## Polar metabolites in human jejunal lumen contents over an 8-hour sampling period (HILIC, negative mode)

Jejunal fluid from one human volunteer was collected about every 30 minutes over 8 hours, with diet and acetaminophen intake recorded. Polar metabolites in the supernatant were measured by hydrophilic-interaction chromatography with mass spectrometry in negative ion mode, which favours acids, sulfates and conjugates. All time points are pooled here.

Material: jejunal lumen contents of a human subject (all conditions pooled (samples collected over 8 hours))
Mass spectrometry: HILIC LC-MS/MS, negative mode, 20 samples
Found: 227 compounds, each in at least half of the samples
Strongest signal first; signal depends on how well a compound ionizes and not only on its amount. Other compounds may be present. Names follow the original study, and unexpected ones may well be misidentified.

| rank | name | detected in |
| --- | --- | --- |
| 1 | Tauroursodeoxycholic acid | 20/20 |
| 2 | Glycoursodeoxycholic acid or Glycodeoxycholic acid | 20/20 |
| 3 | Taurocholic acid | 20/20 |
| 4 | Acetaminophen sulfate | 20/20 |
| 5 | Citraconic acid | 20/20 |
| 6 | Quinic acid | 20/20 |
| 7 | 3-Hydroxybutyric acid | 20/20 |
| 8 | Threonine | 20/20 |
| 9 | Fumaric acid | 20/20 |
| 10 | Ile-Leu | 20/20 |
| 11 | Hippuric acid | 20/20 |
| 12 | Allantoin | 20/20 |
| 13 | Orotic acid | 20/20 |
| 14 | Glutaric acid | 20/20 |
| 15 | 1-Methyluric acid | 20/20 |
| 16 | Asparagine | 20/20 |
| 17 | Mannitol | 20/20 |
| 18 | Taurolithocholic acid sulfate | 19/20 |
| 19 | Phe-Leu | 20/20 |
| 20 | Uridine | 20/20 |
| 21 | Ser-Ala | 20/20 |
| 22 | Val-Leu | 20/20 |
| 23 | Ile-Ser | 20/20 |
| 24 | Taurolithocholic acid | 18/20 |
| 25 | Val-Ser | 20/20 |
| 26 | Trehalose | 20/20 |
| 27 | Mannose | 20/20 |
| 28 | Thr-Ser | 20/20 |
| 29 | Arabitol or Xylitol | 20/20 |
| 30 | Ala-Ala | 20/20 |
| 31 | Ala-Ser | 20/20 |
| 32 | Ala-Asp | 20/20 |
| 33 | Sorbitol | 20/20 |
| 34 | N-Methylvaline | 20/20 |
| 35 | Inositol | 20/20 |
| 36 | Threonic acid | 20/20 |
| 37 | Val-Asp | 20/20 |
| 38 | Methylsuccinic acid | 20/20 |
| 39 | Alanyl-Glutamic acid | 20/20 |
| 40 | Ser-Gly | 20/20 |
| 41 | Gln-Asp | 20/20 |
| 42 | Ile-Gln | 20/20 |
| 43 | gamma-Glutamylglutamic acid | 20/20 |
| 44 | N-Acetylmethionine | 20/20 |
| 45 | Isoleucyl-Phenylalanine | 20/20 |
| 46 | Pro-Ser | 20/20 |
| 47 | Gly-Glu | 20/20 |
| 48 | Ile-Val | 20/20 |
| 49 | Chlorogenic acid | 20/20 |
| 50 | 1-Kestose | 18/20 |
| 51 | Tyr-Thr | 20/20 |
| 52 | Ser-Tyr | 20/20 |
| 53 | Phe-Val | 19/20 |
| 54 | Gln-Gly | 20/20 |
| 55 | 2-Deoxyribose | 20/20 |
| 56 | Homoserine | 20/20 |
| 57 | Leu-Asn | 20/20 |
| 58 | Tyr-Ile | 20/20 |
| 59 | Isocitric acid lactone | 20/20 |
| 60 | Indoxyl sulfate | 20/20 |
| 61 | Met-Ile | 20/20 |
| 62 | Glu-Gln | 20/20 |
| 63 | Gly-Ser | 20/20 |
| 64 | Glycolic acid | 20/20 |
| 65 | Gly-Gly | 20/20 |
| 66 | 3-Hydroxyisovaleric acid | 20/20 |
| 67 | Thr-Asp | 20/20 |
| 68 | Trp-Val | 19/20 |
| 69 | Dehydroascorbic acid | 20/20 |
| 70 | Pyruvic acid | 20/20 |
| 71 | Dihydrocaffeic acid | 20/20 |
| 72 | 2-Ketogluconic acid | 20/20 |
| 73 | Aspartic acid | 20/20 |
| 74 | Valyl-Asparagine | 20/20 |
| 75 | Ile-Asp | 20/20 |
| 76 | Uracil | 20/20 |
| 77 | Cholesterol sulfate | 20/20 |
| 78 | Pro-Ala | 20/20 |
| 79 | Pro-Thr | 20/20 |
| 80 | Tauro-beta-muricholic acid | 18/20 |
| 81 | N-Methylalanine | 20/20 |
| 82 | Ala-Phe | 20/20 |
| 83 | N-Acetylvaline | 20/20 |
| 84 | Shikimic acid | 20/20 |
| 85 | 2,6-Dihydroxybenzoic acid | 20/20 |
| 86 | Pro-Glu | 19/20 |
| 87 | Gly-Asp | 20/20 |
| 88 | N-Acetylphenylalanine | 20/20 |
| 89 | Resveratrol 3-O-sulfate | 19/20 |
| 90 | Ser-Gly-Ser | 20/20 |
| 91 | Tyrosyl-Valine | 19/20 |
| 92 | Gly-Ile | 20/20 |
| 93 | Thr-Val | 20/20 |
| 94 | 7-Hydroxycoumarin sulfate | 19/20 |
| 95 | 3,4-Dihydroxyphenylacetic acid | 20/20 |
| 96 | Homovanillic acid sulfate | 18/20 |
| 97 | Ala-Leu | 20/20 |
| 98 | Glu-Asn | 20/20 |
| 99 | 3-Cysteinylacetaminophen sulfate | 15/20 |
| 100 | Gln-Met | 20/20 |
| 101 | Ser-Met | 20/20 |
| 102 | His-Gly | 20/20 |
| 103 | 3-Methoxy-4-hydroxyphenylglycol sulfate | 18/20 |
| 104 | Homogentisic acid | 20/20 |
| 105 | Tyr-Asp | 20/20 |
| 106 | 2-Hydroxyquinoline | 20/20 |
| 107 | 3-Hydroxyvaleric acid | 20/20 |
| 108 | 4-Hydroxybenzoic acid | 20/20 |
| 109 | Leu-His | 19/20 |
| 110 | Raffinose | 16/20 |
| 111 | 6-Hydroxycaproic acid | 20/20 |
| 112 | N-Cinnamoylglycine | 18/20 |
| 113 | Pseudouridine | 20/20 |
| 114 | Phe-Asn | 19/20 |
| 115 | Phenylpyruvic acid | 20/20 |
| 116 | Ile-Lys | 20/20 |
| 117 | N-Acetylhistidine | 20/20 |
| 118 | Valine | 20/20 |
| 119 | Asn-Asp | 20/20 |
| 120 | Pro-Gln | 20/20 |
| 121 | Gly-Tyr | 20/20 |
| 122 | Homovanillic acid | 20/20 |
| 123 | Glu-Lys | 20/20 |
| 124 | 4-Hydroxyhippuric acid | 19/20 |
| 125 | Gly-Gly-Gly | 20/20 |
| 126 | Met-Ser | 20/20 |
| 127 | Asn-Ile | 20/20 |
| 128 | 4,4-Dimethylglutamic acid | 19/20 |
| 129 | Pro-Asp | 20/20 |
| 130 | Parabanic acid | 20/20 |
| 131 | Pyrrole-2-carboxylic acid | 20/20 |
| 132 | 2-Methylglutaric acid | 20/20 |
| 133 | Alanyltyrosine | 20/20 |
| 134 | Asn-Tyr | 20/20 |
| 135 | Ferulic acid | 20/20 |
| 136 | Tyr-Ser | 19/20 |
| 137 | Thymidine | 20/20 |
| 138 | Prolylglycine | 20/20 |
| 139 | Phe-Tyr | 20/20 |
| 140 | Asp-Gln | 20/20 |
| 141 | 4-Hydroxyphenyllactic acid | 20/20 |
| 142 | 4-Pyridoxic acid | 20/20 |
| 143 | Sinapic acid | 15/20 |
| 144 | Gly-Met | 19/20 |
| 145 | 4-Ketopimelic acid | 20/20 |
| 146 | 2-Ketoisovaleric acid | 20/20 |
| 147 | Met-Glu | 20/20 |
| 148 | Asn-Met | 19/20 |
| 149 | Thr-Leu | 20/20 |
| 150 | Phe-Phe | 20/20 |
| 151 | Glu-Gly-Glu | 20/20 |
| 152 | Phe-Thr | 19/20 |
| 153 | Leu-Thr | 20/20 |
| 154 | Vanillin | 20/20 |
| 155 | 3-Methyl-2-oxovaleric acid | 20/20 |
| 156 | 1,3-Cyclohexanedione | 20/20 |
| 157 | N-Acetylglucosaminylasparagine | 20/20 |
| 158 | Threonyl-Proline | 19/20 |
| 159 | Acetaminophen glucuronide | 15/20 |
| 160 | Lactitol | 20/20 |
| 161 | Hypoxanthine | 20/20 |
| 162 | 2'-Deoxyuridine | 16/20 |
| 163 | Asp-Asp | 20/20 |
| 164 | Psicose | 20/20 |
| 165 | 12,13-DiHOME | 20/20 |
| 166 | 12,13-EpOME | 20/20 |
| 167 | Maltotetraose | 18/20 |
| 168 | Scopoletin | 19/20 |
| 169 | Asp-Tyr | 18/20 |
| 170 | Phe-Gly | 19/20 |
| 171 | 2-Propylglutaric acid | 20/20 |
| 172 | Ile-Met | 19/20 |
| 173 | Phlorobenzophenone | 16/20 |
| 174 | 2-Hydroxy-4-methylpentanoic acid | 20/20 |
| 175 | Gulonolactone | 20/20 |
| 176 | Valyl-Glycine | 20/20 |
| 177 | 10-Hydroxydecanoic acid | 20/20 |
| 178 | Chenodeoxycholic acid 24-acyl-glucuronide | 18/20 |
| 179 | 5-Hydroxyindole-3-acetic acid | 17/20 |
| 180 | Leu-Gly-Leu | 20/20 |
| 181 | Epicatechin | 14/20 |
| 182 | Leu-Gly-Gly | 20/20 |
| 183 | 4-Acetylbutyric acid | 20/20 |
| 184 | His-Pro | 19/20 |
| 185 | Catechol | 20/20 |
| 186 | Salicyl alcohol | 19/20 |
| 187 | Cysteic acid | 20/20 |
| 188 | 3-Phenyllactic acid | 20/20 |
| 189 | Kynurenic acid | 20/20 |
| 190 | 5-Hydroxymethyl-2-furancarboxylic acid | 20/20 |
| 191 | Met-Asp | 18/20 |
| 192 | Trp-Thr | 19/20 |
| 193 | Adenine | 15/20 |
| 194 | 5-Hydroxymethyluridine | 17/20 |
| 195 | Arabinose | 20/20 |
| 196 | Linoleic acid | 15/20 |
| 197 | Glu-His | 20/20 |
| 198 | Gly-Pro-Glu | 17/20 |
| 199 | Xylose | 20/20 |
| 200 | Traumatic acid | 20/20 |
| 201 | 3-Hydroxyacetaminophen | 20/20 |
| 202 | cGMP | 17/20 |
| 203 | Cholic acid | 17/20 |
| 204 | Gly-Tyr-Ala | 20/20 |
| 205 | Taurine | 20/20 |
| 206 | Deoxycytidine | 13/20 |
| 207 | Isoxanthopterin | 18/20 |
| 208 | 3'-O-Methylinosine | 19/20 |
| 209 | N-Acetylmannosamine | 20/20 |
| 210 | Digalacturonic acid | 12/20 |
| 211 | Abietic acid | 15/20 |
| 212 | Propionic acid | 20/20 |
| 213 | 4-Methylcatechol | 17/20 |
| 214 | Arbutin | 11/20 |
| 215 | 3'-Sialyllactose | 10/20 |
| 216 | N-Acetylgalactosamine 4-sulfate | 20/20 |
| 217 | 4-Nitrocatechol | 19/20 |
| 218 | Tartaric acid | 18/20 |
| 219 | gamma-Glutamylglutamine | 17/20 |
| 220 | Methyl beta-galactopyranoside | 14/20 |
| 221 | Geniposide | 11/20 |
| 222 | 3-Methylcatechol | 18/20 |
| 223 | Aconitic acid | 12/20 |
| 224 | Xanthosine | 10/20 |
| 225 | Abscisic acid | 13/20 |
| 226 | N-Methylthreonine | 13/20 |
| 227 | Verbascose | 11/20 |

Taurine- and glycine-conjugated bile acids such as tauroursodeoxycholic and taurocholic acid dominate, as expected where bile enters the small intestine; ursodeoxycholic and deoxycholic glycine conjugates could not be distinguished. Acetaminophen sulfate ranks highly, a sulfated drug metabolite. Sugar alcohols like mannitol, sorbitol and arabitol or xylitol, and plant compounds such as quinic and chlorogenic acid, likely come from food.